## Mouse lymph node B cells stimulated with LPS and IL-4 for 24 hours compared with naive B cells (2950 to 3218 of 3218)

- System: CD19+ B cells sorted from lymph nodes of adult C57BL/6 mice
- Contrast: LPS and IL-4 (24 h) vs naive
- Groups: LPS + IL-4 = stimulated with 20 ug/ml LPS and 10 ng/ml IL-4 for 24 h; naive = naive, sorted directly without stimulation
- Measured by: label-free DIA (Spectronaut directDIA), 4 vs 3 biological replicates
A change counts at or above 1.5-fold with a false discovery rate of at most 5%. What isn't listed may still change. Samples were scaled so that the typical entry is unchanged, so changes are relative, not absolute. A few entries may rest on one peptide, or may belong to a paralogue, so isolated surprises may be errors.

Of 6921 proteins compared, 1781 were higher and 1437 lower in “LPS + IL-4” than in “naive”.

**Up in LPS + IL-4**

| Gene | Accession | Protein | Fold change | Same direction in |
| --- | --- | --- | --- | --- |
| Pnpla2 | Q8BJ56 | Patatin-like phospholipase domain-containing protein 2 | 1.7-fold | 4/4 |
| Dcaf1 | Q80TR8 | DDB1- and CUL4-associated factor 1 | 1.7-fold | 4/4 |
| Ttc39b | Q8BYY4 | Tetratricopeptide repeat protein 39B | 1.7-fold | 4/4 |
| Nudt5 | Q9JKX6 | ADP-sugar pyrophosphatase | 1.7-fold | 4/4 |
| Zw10 | O54692 | Centromere/kinetochore protein zw10 homolog | 1.7-fold | 4/4 |
| Slc25a15 | Q9WVD5 | Mitochondrial ornithine transporter 1 | 1.7-fold | 4/4 |
| Cacul1 | Q8R0X2 | CDK2-associated and cullin domain-containing protein 1 | 1.7-fold | 4/4 |
| Otud6b | Q8K2H2 | Deubiquitinase OTUD6B | 1.7-fold | 4/4 |
| Tfb1m | Q8JZM0 | Dimethyladenosine transferase 1, mitochondrial | 1.7-fold | 4/4 |
| Ncdn | Q9Z0E0 | Neurochondrin | 1.7-fold | 4/4 |
| Ttc1 | Q91Z38 | Tetratricopeptide repeat protein 1 | 1.7-fold | 4/4 |
| Wdr59 | Q8C0M0 | GATOR2 complex protein WDR59 | 1.7-fold | 4/4 |
| Ccdc117 | Q6PB51 | Coiled-coil domain-containing protein 117 | 1.7-fold | 4/4 |
| Golga1 | Q9CW79 | Golgin subfamily A member 1 | 1.7-fold | 4/4 |
| Psmc5 | P62196 | 26S proteasome regulatory subunit 8 | 1.7-fold | 4/4 |
| Cnbp | P53996 | CCHC-type zinc finger nucleic acid binding protein | 1.7-fold | 4/4 |
| Dcaf13 | Q6PAC3 | DDB1- and CUL4-associated factor 13 | 1.7-fold | 4/4 |
| Rplp1 | P47955 | Large ribosomal subunit protein P1 | 1.7-fold | 4/4 |
| Naa35 | Q6PHQ8 | N-alpha-acetyltransferase 35, NatC auxiliary subunit | 1.7-fold | 4/4 |
| Ythdc2 | B2RR83 | 3'-5' RNA helicase YTHDC2 | 1.7-fold | 4/4 |
| Cct6a | P80317 | T-complex protein 1 subunit zeta | 1.7-fold | 4/4 |
| Slc25a22 | Q9D6M3 | Mitochondrial glutamate carrier 1 | 1.7-fold | 4/4 |
| Fars2 | Q99M01 | Phenylalanine--tRNA ligase, mitochondrial | 1.7-fold | 4/4 |
| Ddx5 | Q61656 | Probable ATP-dependent RNA helicase DDX5 | 1.7-fold | 4/4 |
| Txn | P10639 | Thioredoxin | 1.7-fold | 4/4 |
| Ovca2 | Q9D7E3 | Esterase OVCA2 | 1.7-fold | 4/4 |
| Tmem50b | Q9D1X9 | Transmembrane protein 50B | 1.7-fold | 4/4 |
| Orc4 | O88708 | Origin recognition complex subunit 4 | 1.7-fold | 4/4 |
| Bbx | Q8VBW5 | HMG box transcription factor BBX | 1.7-fold | 4/4 |
| Cd53 | Q61451 | Leukocyte surface antigen CD53 | 1.7-fold | 3/3 |
| Znrd2 | P56873 | Protein ZNRD2 | 1.7-fold | 4/4 |
| Rpf1 | Q7TND5 | Ribosome production factor 1 | 1.7-fold | 4/4 |
| Slc4a7 | Q8BTY2 | Sodium bicarbonate cotransporter 3 | 1.7-fold | 4/4 |
| Zdhhc13 | Q9CWU2 | Palmitoyltransferase ZDHHC13 | 1.7-fold | 4/4 |
| Efl1 | Q8C0D5 | Elongation factor-like GTPase 1 | 1.7-fold | 4/4 |
| Nasp | Q99MD9 | Nuclear autoantigenic sperm protein | 1.7-fold | 4/4 |
| Leprotl1 | Q9CQ74 | Leptin receptor overlapping transcript-like 1 | 1.7-fold | 4/4 |
| Lrpap1 | P55302 | Alpha-2-macroglobulin receptor-associated protein | 1.7-fold | 4/4 |
| Psmg1 | Q9JK23 | Proteasome assembly chaperone 1 | 1.7-fold | 4/4 |
| Arid3a | Q62431 | AT-rich interactive domain-containing protein 3A | 1.7-fold | 4/4 |
| Ecpas | Q6PDI5 | Proteasome adapter and scaffold protein ECM29 | 1.7-fold | 4/4 |
| Usp38 | Q8BW70 | Ubiquitin carboxyl-terminal hydrolase 38 | 1.7-fold | 4/4 |
| Psen1 | P49769 | Presenilin-1 | 1.7-fold | 4/4 |
| Wdr4 | Q9EP82 | tRNA (guanine-N(7)-)-methyltransferase non-catalytic subunit WDR4 | 1.7-fold | 4/4 |
| Cpox | P36552 | Oxygen-dependent coproporphyrinogen-III oxidase, mitochondrial | 1.6-fold | 4/4 |
| Coq6 | Q8R1S0 | Ubiquinone biosynthesis monooxygenase COQ6, mitochondrial | 1.6-fold | 4/4 |
| Bag6 | Q9Z1R2 | Large proline-rich protein BAG6 | 1.6-fold | 4/4 |
| Dis3l2 | Q8CI75 | DIS3-like exonuclease 2 | 1.6-fold | 4/4 |
| Armc6 | Q8BNU0 | Armadillo repeat-containing protein 6 | 1.6-fold | 4/4 |
| Brix1 | Q9DCA5 | Ribosome biogenesis protein BRX1 homolog | 1.6-fold | 4/4 |
| Dhx36 | Q8VHK9 | ATP-dependent DNA/RNA helicase DHX36 | 1.6-fold | 4/4 |
| C2cd2 | E9Q3C1 | C2 domain-containing protein 2 | 1.6-fold | 4/4 |
| Smim26 | Q3V460 | Q3Gene model 561, (NCBI) | 1.6-fold | 4/4 |
| Fam193b | Q3U2K0 | Protein FAM193B | 1.6-fold | 4/4 |
| Metap2 | O08663 | Methionine aminopeptidase 2 | 1.6-fold | 4/4 |
| Spg21 | Q9CQC8 | Maspardin | 1.6-fold | 4/4 |
| Tsen2 | Q6P7W5 | tRNA-splicing endonuclease subunit Sen2 | 1.6-fold | 4/4 |
| Gusb | P12265 | Beta-glucuronidase | 1.6-fold | 4/4 |
| Atp1a1 | Q8VDN2 | Sodium/potassium-transporting ATPase subunit alpha-1 | 1.6-fold | 4/4 |
| Spen | Q62504 | Msx2-interacting protein | 1.6-fold | 4/4 |
| Akt1s1 | Q9D1F4 | Proline-rich AKT1 substrate 1 | 1.6-fold | 4/4 |
| Rabggta | Q9JHK4 | Geranylgeranyl transferase type-2 subunit alpha | 1.6-fold | 4/4 |
| Ero1a | Q8R180 | ERO1-like protein alpha | 1.6-fold | 4/4 |
| Dcaf8 | Q8N7N5 | DDB1- and CUL4-associated factor 8 | 1.6-fold | 4/4 |
| Aldh7a1 | Q9DBF1 | Alpha-aminoadipic semialdehyde dehydrogenase | 1.6-fold | 4/4 |
| Mrpl54 | Q9CPW3 | Large ribosomal subunit protein mL54 | 1.6-fold | 4/4 |
| Ndrg3 | Q9QYF9 | Protein NDRG3 | 1.6-fold | 4/4 |
| Ccdc174 | Q3U155 | Coiled-coil domain-containing protein 174 | 1.6-fold | 4/4 |
| Dnajc19 | Q9CQV7 | Mitochondrial import inner membrane translocase subunit TIM14 | 1.6-fold | 4/4 |
| Timmdc1 | Q8BUY5 | Complex I assembly factor TIMMDC1, mitochondrial | 1.6-fold | 4/4 |
| Psmd2 | Q8VDM4 | 26S proteasome non-ATPase regulatory subunit 2 | 1.6-fold | 4/4 |
| Ripk3 | Q9QZL0 | Receptor-interacting serine/threonine-protein kinase 3 | 1.6-fold | 4/4 |
| Tktl1 | Q99MX0 | Transketolase-like protein 1 | 1.6-fold | 4/4 |
| Tcp1 | P11983 | T-complex protein 1 subunit alpha | 1.6-fold | 4/4 |
| Tfpt | Q3U1J1 | TCF3 fusion partner homolog | 1.6-fold | 4/4 |
| D17h6s53e | Q9Z1R4 | Uncharacterized protein C6orf47 homolog | 1.6-fold | 4/4 |
| Tatdn2 | B7ZNL9 | B7TatD DNase domain containing 2 | 1.6-fold | 4/4 |
| Ubxn4 | Q8VCH8 | UBX domain-containing protein 4 | 1.6-fold | 4/4 |
| Cep131 | Q62036 | Centrosomal protein of 131 kDa | 1.6-fold | 4/4 |
| Nepro | Q8R2U2 | Nucleolus and neural progenitor protein | 1.6-fold | 4/4 |
| Wiz | O88286 | Protein Wiz | 1.6-fold | 4/4 |
| Cct5 | P80316 | T-complex protein 1 subunit epsilon | 1.6-fold | 4/4 |
| Pdxdc1 | Q99K01 | Pyridoxal-dependent decarboxylase domain-containing protein 1 | 1.6-fold | 4/4 |
| Smg7 | Q5RJH6 | Nonsense-mediated mRNA decay factor SMG7 | 1.6-fold | 4/4 |
| Nfkb1 | P25799 | Nuclear factor NF-kappa-B p105 subunit | 1.6-fold | 4/4 |
| Otud4 | B2RRE7 | OTU domain-containing protein 4 | 1.6-fold | 4/4 |
| Tm9sf4 | Q8BH24 | Transmembrane 9 superfamily member 4 | 1.6-fold | 4/4 |
| Emc3 | Q99KI3 | ER membrane protein complex subunit 3 | 1.6-fold | 4/4 |
| Nol9 | Q3TZX8 | Polynucleotide 5'-hydroxyl-kinase NOL9 | 1.6-fold | 4/4 |
| Adam10 | O35598 | Disintegrin and metalloproteinase domain-containing protein 10 | 1.6-fold | 4/4 |
| Papolg | Q6PCL9 | Poly(A) polymerase gamma | 1.6-fold | 4/4 |
| Cfdp1 | O88271 | Craniofacial development protein 1 | 1.6-fold | 4/4 |
| Nudcd3 | Q8R1N4 | NudC domain-containing protein 3 | 1.6-fold | 4/4 |
| Gpn3 | Q9D3W4 | GPN-loop GTPase 3 | 1.6-fold | 4/4 |
| Vcp | Q01853 | Transitional endoplasmic reticulum ATPase | 1.6-fold | 4/4 |
| Pin1 | Q9QUR7 | Peptidyl-prolyl cis-trans isomerase NIMA-interacting 1 | 1.6-fold | 4/4 |
| Cd2bp2 | Q9CWK3 | CD2 antigen cytoplasmic tail-binding protein 2 | 1.6-fold | 4/4 |
| Triobp | Q99KW3 | TRIO and F-actin-binding protein | 1.6-fold | 4/4 |
| Chchd1 | Q9CQA6 | Small ribosomal subunit protein mS37 | 1.6-fold | 4/4 |
| Mettl16 | Q9CQG2 | RNA N(6)-adenosine-methyltransferase METTL16 | 1.6-fold | 4/4 |
| Erg28 | Q9ERY9 | Ergosterol biosynthetic protein 28 homolog | 1.6-fold | 4/4 |
| Dck | P43346 | Deoxycytidine kinase | 1.6-fold | 4/4 |
| Arfgap2 | Q99K28 | ADP-ribosylation factor GTPase-activating protein 2 | 1.6-fold | 4/4 |
| Mrpl44 | Q9CY73 | Large ribosomal subunit protein mL44 | 1.6-fold | 4/4 |
| Cog7 | Q3UM29 | Conserved oligomeric Golgi complex subunit 7 | 1.6-fold | 4/4 |
| Abcf3 | Q8K268 | ATP-binding cassette sub-family F member 3 | 1.6-fold | 4/4 |
| Sec11c | Q9D8V7 | Signal peptidase complex catalytic subunit SEC11C | 1.6-fold | 4/4 |
| Naa40 | Q8VE10 | N-alpha-acetyltransferase 40 | 1.6-fold | 4/4 |
| Hspa14 | Q99M31 | Heat shock 70 kDa protein 14 | 1.6-fold | 4/4 |
| Txnl4a | P83877 | Thioredoxin-like protein 4A | 1.6-fold | 4/4 |
| Mrtfb | P59759 | Myocardin-related transcription factor B | 1.6-fold | 4/4 |
| Mrpl21 | Q9D1N9 | Large ribosomal subunit protein bL21m | 1.6-fold | 4/4 |
| Pusl1 | A2ADA5 | tRNA pseudouridine synthase-like 1 | 1.6-fold | 4/4 |
| Psmc1 | P62192 | 26S proteasome regulatory subunit 4 | 1.6-fold | 4/4 |
| Aurkaip1 | Q9DCJ7 | Small ribosomal subunit protein mS38 | 1.6-fold | 2/2 |
| Prdm15 | E9Q8T2 | PR domain zinc finger protein 15 | 1.6-fold | 4/4 |
| Kri1 | Q8VDQ9 | Protein KRI1 homolog | 1.6-fold | 4/4 |
| Fbxl15 | Q91W61 | F-box/LRR-repeat protein 15 | 1.6-fold | 4/4 |
| Csnk2a1 | Q60737 | Casein kinase II subunit alpha | 1.6-fold | 4/4 |
| Paip1 | Q8VE62 | Polyadenylate-binding protein-interacting protein 1 | 1.6-fold | 4/4 |
| Morf4l1 | P60762 | Mortality factor 4-like protein 1 | 1.6-fold | 4/4 |
| Itpkc | Q7TS72 | Inositol-trisphosphate 3-kinase C | 1.6-fold | 4/4 |
| Top3b | Q9Z321 | DNA topoisomerase 3-beta-1 | 1.6-fold | 4/4 |
| Mrps34 | Q9JIK9 | Small ribosomal subunit protein mS34 | 1.6-fold | 4/4 |
| Rabgap1l | A6H6A9 | Rab GTPase-activating protein 1-like | 1.6-fold | 4/4 |
| Eif2b1 | Q99LC8 | Translation initiation factor eIF2B subunit alpha | 1.6-fold | 4/4 |
| Nptn | P97300 | Neuroplastin | 1.6-fold | 4/4 |
| Mrpl47 | Q8K2Y7 | Large ribosomal subunit protein uL29m | 1.6-fold | 4/4 |
| Polr3k | Q9CQZ7 | DNA-directed RNA polymerase III subunit RPC10 | 1.6-fold | 4/4 |
| Foxj3 | Q8BUR3 | Forkhead box protein J3 | 1.6-fold | 4/4 |
| Gba1 | P17439 | Lysosomal acid glucosylceramidase | 1.6-fold | 4/4 |
| Nup188 | Q6ZQH8 | Nucleoporin NUP188 | 1.6-fold | 4/4 |
| Btaf1 | E9QAE3 | E9B-TFIID TATA-box binding protein associated factor 1 | 1.6-fold | 4/4 |
| Trmt61a | Q80XC2 | tRNA (adenine(58)-N(1))-methyltransferase catalytic subunit TRMT61A | 1.6-fold | 4/4 |
| Coa7 | Q921H9 | Cytochrome c oxidase assembly factor 7 | 1.6-fold | 4/4 |
| Nr2c2ap | Q3TV70 | Nuclear receptor 2C2-associated protein | 1.6-fold | 4/4 |
| Ambra1 | A2AH22 | Activating molecule in BECN1-regulated autophagy protein 1 | 1.6-fold | 4/4 |
| Cox17 | P56394 | Cytochrome c oxidase copper chaperone | 1.6-fold | 4/4 |
| Ubr5 | Q80TP3 | E3 ubiquitin-protein ligase UBR5 | 1.6-fold | 4/4 |
| Pdap1 | Q3UHX2 | 28 kDa heat- and acid-stable phosphoprotein | 1.6-fold | 4/4 |
| Mesd | Q9ERE7 | LRP chaperone MESD | 1.6-fold | 4/4 |
| Use1 | Q9CQ56 | Vesicle transport protein USE1 | 1.6-fold | 4/4 |
| Csnk2b | P67871 | Casein kinase II subunit beta | 1.6-fold | 4/4 |
| Pak1ip1 | Q9DCE5 | p21-activated protein kinase-interacting protein 1 | 1.6-fold | 4/4 |
| Lag3 | Q61790 | Lymphocyte activation gene 3 protein | 1.6-fold | 4/4 |
| Ola1 | Q9CZ30 | Obg-like ATPase 1 | 1.6-fold | 4/4 |
| Rnf25 | Q9QZR0 | E3 ubiquitin-protein ligase RNF25 | 1.6-fold | 4/4 |
| Ubxn1 | Q922Y1 | UBX domain-containing protein 1 | 1.6-fold | 4/4 |
| Mia3 | Q8BI84 | Transport and Golgi organization protein 1 homolog | 1.6-fold | 4/4 |
| Ddx52 | Q8K301 | Probable ATP-dependent RNA helicase DDX52 | 1.6-fold | 4/4 |
| Sell | P18337 | L-selectin | 1.6-fold | 4/4 |
| Cep41 | Q99NF3 | Centrosomal protein of 41 kDa | 1.6-fold | 4/4 |
| Arfgap3 | Q9D8S3 | ADP-ribosylation factor GTPase-activating protein 3 | 1.6-fold | 4/4 |
| Q3U6N9 | Q3U6N9 | UPF0488 protein C8orf33 homolog | 1.6-fold | 4/4 |
| Vma12 | Q5SYH2 | Vacuolar ATPase assembly protein VMA12 | 1.6-fold | 4/4 |
| Hnrnpa1 | P49312 | Heterogeneous nuclear ribonucleoprotein A1 | 1.6-fold | 4/4 |
| Drg1 | P32233 | Developmentally-regulated GTP-binding protein 1 | 1.6-fold | 4/4 |
| Man1a2 | P39098 | Mannosyl-oligosaccharide 1,2-alpha-mannosidase IB | 1.6-fold | 4/4 |
| Xpo5 | Q924C1 | Exportin-5 | 1.6-fold | 4/4 |
| Usp19 | Q3UJD6 | Ubiquitin carboxyl-terminal hydrolase 19 | 1.6-fold | 4/4 |
| Sugp2 | Q8CH09 | SURP and G-patch domain-containing protein 2 | 1.6-fold | 4/4 |
| Mrpl53 | Q9D1H8 | Large ribosomal subunit protein mL53 | 1.6-fold | 4/4 |
| Pdia3 | P27773 | Protein disulfide-isomerase A3 | 1.6-fold | 4/4 |
| Ankib1 | Q6ZPS6 | Ankyrin repeat and IBR domain-containing protein 1 | 1.6-fold | 4/4 |
| Mrpl12 | Q9DB15 | Large ribosomal subunit protein bL12m | 1.6-fold | 4/4 |
| Rbms1 | Q91W59 | RNA-binding motif, single-stranded-interacting protein 1 | 1.6-fold | 4/4 |
| Ubr7 | Q8BU04 | Putative E3 ubiquitin-protein ligase UBR7 | 1.6-fold | 4/4 |
| Mocs3 | A2BDX3 | Adenylyltransferase and sulfurtransferase MOCS3 | 1.6-fold | 4/4 |
| Ngdn | Q9DB96 | Neuroguidin | 1.6-fold | 4/4 |
| Mrpl2 | Q9D773 | Large ribosomal subunit protein uL2m | 1.6-fold | 4/4 |
| Eif4enif1 | Q9EST3 | Eukaryotic translation initiation factor 4E transporter | 1.6-fold | 4/4 |
| Myl12a | Q6ZWQ9 | Q6Myosin, light chain 12A, regulatory, non-sarcomeric | 1.6-fold | 4/4 |
| Btf3 | Q64152 | Transcription factor BTF3 | 1.6-fold | 4/4 |
| Mrpl38 | Q8K2M0 | Large ribosomal subunit protein mL38 | 1.6-fold | 4/4 |
| Scrib | Q80U72 | Protein scribble homolog | 1.6-fold | 4/4 |
| Mrpl39 | Q9JKF7 | Large ribosomal subunit protein mL39 | 1.6-fold | 4/4 |
| Ubfd1 | Q78JW9 | Ubiquitin domain-containing protein UBFD1 | 1.6-fold | 4/4 |
| Tubb2a | Q7TMM9 | Tubulin beta-2A chain | 1.6-fold | 4/4 |
| Nde1 | Q9CZA6 | Nuclear distribution protein nudE homolog 1 | 1.6-fold | 4/4 |
| Mrpl49 | Q9CQ40 | Large ribosomal subunit protein mL49 | 1.6-fold | 4/4 |
| Arv1 | Q9D0U9 | Protein ARV1 | 1.6-fold | 4/4 |
| Qars1 | Q8BML9 | Glutamine--tRNA ligase | 1.6-fold | 4/4 |
| Psmb7 | P70195 | Proteasome subunit beta type-7 | 1.5-fold | 4/4 |
| Nemf | Q8CCP0 | Ribosome quality control complex subunit NEMF | 1.5-fold | 4/4 |
| Prdx4 | O08807 | Peroxiredoxin-4 | 1.5-fold | 4/4 |
| Vbp1 | P61759 | Prefoldin subunit 3 | 1.5-fold | 4/4 |
| Ogt | Q8CGY8 | UDP-N-acetylglucosamine--peptide N-acetylglucosaminyltransferase 110 kDa subunit | 1.5-fold | 4/4 |
| Sugt1 | Q9CX34 | Protein SGT1 homolog | 1.5-fold | 4/4 |
| Tdp1 | Q8BJ37 | Tyrosyl-DNA phosphodiesterase 1 | 1.5-fold | 4/4 |
| Jpt2 | Q6PGH2 | Jupiter microtubule associated homolog 2 | 1.5-fold | 4/4 |
| Rpp38 | Q80UU2 | Ribonuclease P protein subunit p38 | 1.5-fold | 4/4 |
| Prex1 | Q69ZK0 | Phosphatidylinositol 3,4,5-trisphosphate-dependent Rac exchanger 1 protein | 1.5-fold | 4/4 |
| Fam210a | Q8BGY7 | Protein FAM210A | 1.5-fold | 4/4 |
| Ptpmt1 | Q66GT5 | Phosphatidylglycerophosphatase and protein-tyrosine phosphatase 1 | 1.5-fold | 4/4 |
| Psmc2 | P46471 | 26S proteasome regulatory subunit 7 | 1.5-fold | 4/4 |
| Rbm38 | Q62176 | RNA-binding protein 38 | 1.5-fold | 4/4 |
| Isca1 | Q9D924 | Iron-sulfur cluster assembly 1 homolog, mitochondrial | 1.5-fold | 4/4 |
| Rbm28 | Q8CGC6 | RNA-binding protein 28 | 1.5-fold | 4/4 |
| Scfd2 | Q8BTY8 | Sec1 family domain-containing protein 2 | 1.5-fold | 4/4 |
| Pus7l | Q8CE46 | Pseudouridylate synthase PUS7L | 1.5-fold | 4/4 |
| Helz2 | E9QAM5 | 3'-5' exoribonuclease HELZ2 | 1.5-fold | 4/4 |
| Nagpa | Q8BJ48 | N-acetylglucosamine-1-phosphodiester alpha-N-acetylglucosaminidase | 1.5-fold | 4/4 |
| Mrps9 | Q9D7N3 | Small ribosomal subunit protein uS9m | 1.5-fold | 4/4 |
| Mrpl46 | Q9EQI8 | Large ribosomal subunit protein mL46 | 1.5-fold | 4/4 |
| Atad3a | Q925I1 | ATPase family AAA domain-containing protein 3A | 1.5-fold | 4/4 |
| Taf15 | Q8BQ46 | Q8TAF15 RNA polymerase II, TATA box binding protein (TBP)-associated factor | 1.5-fold | 4/4 |
| Polr3f | Q921X6 | DNA-directed RNA polymerase III subunit RPC6 | 1.5-fold | 4/4 |
| Ino80b | Q99PT3 | INO80 complex subunit B | 1.5-fold | 4/4 |
| Bola3 | Q8CEI1 | BolA-like protein 3 | 1.5-fold | 4/4 |
| Zdhhc5 | Q8VDZ4 | Palmitoyltransferase ZDHHC5 | 1.5-fold | 4/4 |
| Rel | P15307 | Proto-oncogene c-Rel | 1.5-fold | 4/4 |
| Pdrg1 | P59048 | p53 and DNA damage-regulated protein 1 | 1.5-fold | 4/4 |
| Eif4e | P63073 | Eukaryotic translation initiation factor 4E | 1.5-fold | 4/4 |
| Kptn | Q8VCX6 | KICSTOR complex protein kaptin | 1.5-fold | 4/4 |
| Tmco1 | Q921L3 | Calcium load-activated calcium channel | 1.5-fold | 4/4 |
| Mta1 | Q8K4B0 | Metastasis-associated protein MTA1 | 1.5-fold | 4/4 |
| Jtb | O88824 | Protein JTB | 1.5-fold | 4/4 |
| Psmc3 | O88685 | 26S proteasome regulatory subunit 6A | 1.5-fold | 4/4 |
| Slc30a5 | Q8R4H9 | Proton-coupled zinc antiporter SLC30A5 | 1.5-fold | 4/4 |
| Ptpn18 | Q61152 | Tyrosine-protein phosphatase non-receptor type 18 | 1.5-fold | 4/4 |
| Recql5 | Q8VID5 | ATP-dependent DNA helicase Q5 | 1.5-fold | 4/4 |
| Oga | Q9EQQ9 | Protein O-GlcNAcase | 1.5-fold | 4/4 |
| Gosr1 | O88630 | Golgi SNAP receptor complex member 1 | 1.5-fold | 4/4 |
| Cdv3 | Q4VAA2 | Protein CDV3 | 1.5-fold | 4/4 |
| Ly75 | Q60767 | Lymphocyte antigen 75 | 1.5-fold | 4/4 |
| Wdr73 | Q9CWR1 | Integrator complex assembly factor WDR73 | 1.5-fold | 4/4 |
| Cul4b | A2A432 | Cullin-4B | 1.5-fold | 4/4 |
| Map3k8 | Q07174 | Mitogen-activated protein kinase kinase kinase 8 | 1.5-fold | 4/4 |
| Mrps16 | Q9CPX7 | Small ribosomal subunit protein bS16m | 1.5-fold | 4/4 |
| Rasa2 | P58069 | Ras GTPase-activating protein 2 | 1.5-fold | 4/4 |
| Tti1 | Q91V83 | TELO2-interacting protein 1 homolog | 1.5-fold | 4/4 |
| Lrrc40 | Q9CRC8 | Leucine-rich repeat-containing protein 40 | 1.5-fold | 4/4 |
| Gmps | Q3THK7 | GMP synthase [glutamine-hydrolyzing] | 1.5-fold | 4/4 |
| Usp34 | Q6ZQ93 | Ubiquitin carboxyl-terminal hydrolase 34 | 1.5-fold | 4/4 |
| Ubr2 | Q6WKZ8 | E3 ubiquitin-protein ligase UBR2 | 1.5-fold | 4/4 |
| Pfdn2 | O70591 | Prefoldin subunit 2 | 1.5-fold | 4/4 |
| Casp3 | P70677 | Caspase-3 | 1.5-fold | 4/4 |
| Hsd17b12 | O70503 | Very-long-chain 3-oxoacyl-CoA reductase | 1.5-fold | 4/4 |
| Cnpy2 | Q9QXT0 | Protein canopy homolog 2 | 1.5-fold | 4/4 |
| Pdpk1 | Q9Z2A0 | 3-phosphoinositide-dependent protein kinase 1 | 1.5-fold | 4/4 |
| Pfn3 | Q9DAD6 | Profilin-3 | 1.5-fold | 4/4 |
| Irf4 | Q64287 | Interferon regulatory factor 4 | 1.5-fold | 4/4 |
| Tpst1 | O70281 | Protein-tyrosine sulfotransferase 1 | 1.5-fold | 4/4 |
| Khdrbs1 | Q60749 | KH domain-containing, RNA-binding, signal transduction-associated protein 1 | 1.5-fold | 4/4 |
| Dapp1 | Q9QXT1 | Dual adapter for phosphotyrosine and 3-phosphotyrosine and 3-phosphoinositide | 1.5-fold | 4/4 |
| Mrps27 | Q8BK72 | Small ribosomal subunit protein mS27 | 1.5-fold | 4/4 |
| Eif3j1 | Q3UGC7 | Eukaryotic translation initiation factor 3 subunit J-A | 1.5-fold | 4/4 |
| Fam136a | Q9CR98 | Protein FAM136A | 1.5-fold | 4/4 |
| Gna11 | P21278 | Guanine nucleotide-binding protein subunit alpha-11 | 1.5-fold | 4/4 |
| Dvl2 | Q60838 | Segment polarity protein dishevelled homolog DVL-2 | 1.5-fold | 4/4 |
| Krtcap2 | Q5RL79 | Dolichyl-diphosphooligosaccharide--protein glycosyltransferase subunit KCP2 | 1.5-fold | 4/4 |
| Znf296 | E9Q6W4 | Zinc finger protein 296 | 1.5-fold | 4/4 |
| Agps | Q8C0I1 | Alkyldihydroxyacetonephosphate synthase, peroxisomal | 1.5-fold | 4/4 |
| Nktr | P30415 | NK-tumor recognition protein | 1.5-fold | 4/4 |
| Nab2 | Q61127 | NGFI-A-binding protein 2 | 1.5-fold | 4/4 |
| Lamp2 | P17047 | Lysosome-associated membrane glycoprotein 2 | 1.5-fold | 4/4 |
| Baz1a | O88379 | Bromodomain adjacent to zinc finger domain protein 1A | 1.5-fold | 4/4 |
| Elp1 | Q7TT37 | Elongator complex protein 1 | 1.5-fold | 4/4 |
| Ctu2 | Q3U308 | Cytoplasmic tRNA 2-thiolation protein 2 | 1.5-fold | 4/4 |
| Efhd2 | Q9D8Y0 | EF-hand domain-containing protein D2 | 1.5-fold | 4/4 |

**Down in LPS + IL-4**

| Gene name | Accession | Protein name | Fold change | Same direction in |
| --- | --- | --- | --- | --- |
| Kat6a | Q8BZ21 | Histone acetyltransferase KAT6A | 1.5-fold | 4/4 |
| Evl | P70429 | Ena/VASP-like protein | 1.5-fold | 4/4 |
| Epsti1 | Q8VDI1 | Epithelial-stromal interaction protein 1 | 1.5-fold | 4/4 |
| Cpsf6 | Q6NVF9 | Cleavage and polyadenylation specificity factor subunit 6 | 1.5-fold | 4/4 |
| Polr2a | P08775 | DNA-directed RNA polymerase II subunit RPB1 | 1.5-fold | 4/4 |
| Cwf19l1 | Q8CI33 | CWF19-like protein 1 | 1.5-fold | 4/4 |
| Cmtr1 | Q9DBC3 | Cap-specific mRNA (nucleoside-2'-O-)-methyltransferase 1 | 1.5-fold | 4/4 |
| Glb1 | P23780 | Beta-galactosidase | 1.5-fold | 4/4 |
| Fgfr1op2 | Q9CRA9 | FGFR1 oncogene partner 2 homolog | 1.5-fold | 4/4 |